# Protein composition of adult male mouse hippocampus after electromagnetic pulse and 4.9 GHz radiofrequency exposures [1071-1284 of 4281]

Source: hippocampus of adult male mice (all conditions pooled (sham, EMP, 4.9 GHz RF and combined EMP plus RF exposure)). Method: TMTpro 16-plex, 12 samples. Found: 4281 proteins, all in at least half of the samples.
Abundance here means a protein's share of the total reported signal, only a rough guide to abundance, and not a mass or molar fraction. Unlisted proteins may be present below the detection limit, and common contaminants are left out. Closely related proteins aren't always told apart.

Hibch [Q8QZS1]: 0.021%; Brsk2 [Q69Z98]: 0.021%; Ganab [Q8BHN3]: 0.021%; Dlg1 [Q811D0]: 0.021%; Cacna2d3 [Q9Z1L5]: 0.021%; Shank3 [Q4ACU6]: 0.021%; Necab2 [Q91ZP9]: 0.021%; Gabrb3 [P63080]: 0.021%; Lmnb2 [P21619]: 0.021%; Snx5 [Q9D8U8]: 0.021%; Hcn1 [O88704]: 0.021%; Rims1 [Q99NE5]: 0.021%; Hsd17b4 [P51660]: 0.021%; Dnaja4 [Q9JMC3]: 0.021%; Prep [Q9QUR6]: 0.021%; Ctsb [P10605]: 0.021%; Xpnpep1 [Q6P1B1]: 0.021%; Arhgap35 [Q91YM2]: 0.021%; Rplp2 [P99027]: 0.021%; Arf5 [P84084]: 0.021%; Acot11 [Q8VHQ9]: 0.021%; Psma3 [O70435]: 0.021%; Gsto1 [O09131]: 0.021%; Gltp [Q9JL62]: 0.021%.
Arpc5l [Q9D898]: 0.021%; Pea15 [Q62048]: 0.021%; Slc6a11 [P31650]: 0.021%; Serpina1c [Q00896]: 0.021%; Setd7 [Q8VHL1]: 0.021%; Acsf2 [Q8VCW8]: 0.021%; Dock9 [Q8BIK4]: 0.021%; Ndufs7 [Q9DC70]: 0.021%; Mecp2 [Q9Z2D6]: 0.02%; Sncb [Q91ZZ3]: 0.02%; Aco1 [P28271]: 0.02%; Rhog [P84096]: 0.02%; Lypla2 [Q9WTL7]: 0.02%; Epdr1 [Q99M71]: 0.02%; Pck2 [Q8BH04]: 0.02%; Acadvl [P50544]: 0.02%; Numa1 [E9Q7G0]: 0.02%; Lgals1 [P16045]: 0.02%; Ndufs5 [Q99LY9]: 0.02%; Snrpd3 [P62320]: 0.02%; Fsd1 [Q7TPM6]: 0.02%; Sec14l2 [Q99J08]: 0.02%; Gclc [P97494]: 0.02%; Rap2b [P61226]: 0.02%.
Appl1 [Q8K3H0]: 0.02%; Pin1 [Q9QUR7]: 0.02%; Cspg5 [Q71M36]: 0.02%; Psma5 [Q9Z2U1]: 0.02%; Kif3b [Q61771]: 0.02%; Rapgef4 [Q9EQZ6]: 0.02%; Prpf19 [Q99KP6]: 0.02%; Esd [Q9R0P3]: 0.02%; Wdr48 [Q8BH57]: 0.02%; Pdk2 [Q9JK42]: 0.02%; Dgkb [Q6NS52]: 0.02%; Atp5mf [P56135]: 0.02%; Efr3b [Q6ZQ18]: 0.02%; Anxa11 [P97384]: 0.02%; Mydgf [Q9CPT4]: 0.02%; Tjp1 [P39447]: 0.02%; Exoc8 [Q6PGF7]: 0.02%; Ndrg1 [Q62433]: 0.02%; Snph [Q80U23]: 0.02%; Exoc5 [Q3TPX4]: 0.02%; Rps11 [P62281]: 0.02%; Map2k6 [P70236]: 0.02%; Ndufa12 [Q7TMF3]: 0.02%; Vps13a [Q5H8C4]: 0.02%.
Atxn10 [P28658]: 0.02%; Cpne7 [Q0VE82]: 0.02%; Mcu [Q3UMR5]: 0.02%; Vwa8 [Q8CC88]: 0.02%; Cldn11 [Q60771]: 0.02%; Fubp1 [Q91WJ8]: 0.02%; Sfxn5 [Q925N0]: 0.02%; Sipa1l3 [G3X9J0]: 0.02%; Stxbp5 [Q8K400]: 0.02%; Dock3 [Q8CIQ7]: 0.02%; Cryz [P47199]: 0.02%; Ipo7 [Q9EPL8]: 0.019%; Gucy1b1 [O54865]: 0.019%; Gfm1 [Q8K0D5]: 0.019%; Gspt1 [Q8R050]: 0.019%; Plpp3 [Q99JY8]: 0.019%; Vbp1 [P61759]: 0.019%; Rps16 [P14131]: 0.019%; Xpo7 [Q9EPK7]: 0.019%; H2bu2 [Q9D2U9]: 0.019%; Kbtbd11 [Q8BNW9]: 0.019%; Mtco2 [P00405]: 0.019%; Rgs14 [P97492]: 0.019%; Gsk3a [Q2NL51]: 0.019%.
Vps50 [Q8CI71]: 0.019%; Nedd8 [P29595]: 0.019%; Map1lc3a [Q91VR7]: 0.019%; Cep170b [Q80U49]: 0.019%; Psma4 [Q9R1P0]: 0.019%; Eef1b [O70251]: 0.019%; Scn2b [Q56A07]: 0.019%; Mccc1 [Q99MR8]: 0.019%; Taok1 [Q5F2E8]: 0.019%; Asl [Q91YI0]: 0.019%; Eif2s1 [Q6ZWX6]: 0.019%; Atl1 [Q8BH66]: 0.019%; Kctd12 [Q6WVG3]: 0.019%; Psmb5 [O55234]: 0.019%; Atic [Q9CWJ9]: 0.019%; Vcpip1 [Q8CDG3]: 0.019%; Arhgef7 [Q9ES28]: 0.019%; S100a13 [P97352]: 0.019%; Septin4 [P28661]: 0.019%; Khdrbs1 [Q60749]: 0.019%; Lancl1 [O89112]: 0.019%; Tardbp [Q921F2]: 0.019%; Eloc [P83940]: 0.019%; Nap1l1 [P28656]: 0.019%.
Ly6h [Q9WUC3]: 0.019%; Slc25a23 [Q6GQS1]: 0.019%; Ptges3 [Q9R0Q7]: 0.019%; Selenbp1 [P17563]: 0.019%; Snx6 [Q6P8X1]: 0.019%; Agk [Q9ESW4]: 0.019%; Vps26b [Q8C0E2]: 0.019%; Nup93 [Q8BJ71]: 0.018%; Dlgap2 [Q8BJ42]: 0.018%; Sf3b1 [Q99NB9]: 0.018%; Rpl23 [P62830]: 0.018%; Capn5 [O08688]: 0.018%; Aldh9a1 [Q9JLJ2]: 0.018%; Pitrm1 [Q8K411]: 0.018%; Trim3 [Q9R1R2]: 0.018%; Htt [P42859]: 0.018%; Glrx5 [Q80Y14]: 0.018%; Adgrl1 [Q80TR1]: 0.018%; Trim9 [Q8C7M3]: 0.018%; Cmpk1 [Q9DBP5]: 0.018%; Tsg101 [Q61187]: 0.018%; H2az2 [Q3THW5]: 0.018%; Cul2 [Q9D4H8]: 0.018%; Grhpr [Q91Z53]: 0.018%.
Anks1b [Q8BIZ1]: 0.018%; Eif3j2 [Q66JS6]: 0.018%; Vps53 [Q8CCB4]: 0.018%; Hdgf [P51859]: 0.018%; Usp7 [Q6A4J8]: 0.018%; Crocc [Q8CJ40]: 0.018%; Mtmr1 [Q9Z2C4]: 0.018%; Snrnp70 [Q62376]: 0.018%; Mrpl12 [Q9DB15]: 0.018%; Psmd6 [Q99JI4]: 0.018%; Hsbp1 [Q9CQZ1]: 0.018%; Macroh2a1 [Q9QZQ8]: 0.018%; Hprt1 [P00493]: 0.018%; Ppp1cb [P62141]: 0.018%; Hagh [Q99KB8]: 0.018%; Pfdn1 [Q9CWM4]: 0.018%; Prmt5 [Q8CIG8]: 0.018%; Eif4h [Q9WUK2]: 0.018%; Magi2 [Q9WVQ1]: 0.018%; Scg2 [Q03517]: 0.018%; Cnot1 [Q6ZQ08]: 0.018%; Micos13 [Q8R404]: 0.018%; Rpl4 [Q9D8E6]: 0.018%; Rpl34 [Q9D1R9]: 0.018%.
Atp6v1f [Q9D1K2]: 0.018%; Rida [P52760]: 0.018%; Daam1 [Q8BPM0]: 0.018%; Plpbp [Q9Z2Y8]: 0.018%; Dctn4 [Q8CBY8]: 0.018%; Apmap [Q9D7N9]: 0.018%; Elmo2 [Q8BHL5]: 0.018%; Mccc2 [Q3ULD5]: 0.018%; Rab1b [Q9D1G1]: 0.018%; Rrbp1 [Q99PL5]: 0.018%; Plaa [P27612]: 0.018%; Snx12 [O70493]: 0.017%; Cacnb3 [P54285]: 0.017%; Ndufb11 [O09111]: 0.017%; Prickle2 [Q80Y24]: 0.017%; Arhgap39 [P59281]: 0.017%; Ddx6 [P54823]: 0.017%; Cdc42 [P60766]: 0.017%; Pfdn6 [Q03958]: 0.017%; Syt7 [Q9R0N7]: 0.017%; Slc25a25 [A2ASZ8]: 0.017%; Cat [P24270]: 0.017%; Cops6 [O88545]: 0.017%; Gpc1 [Q9QZF2]: 0.017%.
Strn3 [Q9ERG2]: 0.017%; Naxe [Q8K4Z3]: 0.017%; Rpl6 [P47911]: 0.017%; Ruvbl2 [Q9WTM5]: 0.017%; Rpl22 [P67984]: 0.017%; Strip1 [Q8C079]: 0.017%; Ksr1 [Q61097]: 0.017%; Ndufa3 [Q9CQ91]: 0.017%; G6pdx [Q00612]: 0.017%; Mapk10 [Q61831]: 0.017%; Stmn1 [P54227]: 0.017%; Txnl1 [Q8CDN6]: 0.017%; Drg2 [Q9QXB9]: 0.017%; Rap1gap2 [Q5SVL6]: 0.017%; Tpt1 [P63028]: 0.017%; Mtpn [P62774]: 0.017%; Map2k4 [P47809]: 0.017%; Syngr3 [Q8R191]: 0.017%; Cpne2 [P59108]: 0.017%; Acot2 [Q9QYR9]: 0.017%; Gapvd1 [Q6PAR5]: 0.017%; Cdh2 [P15116]: 0.017%.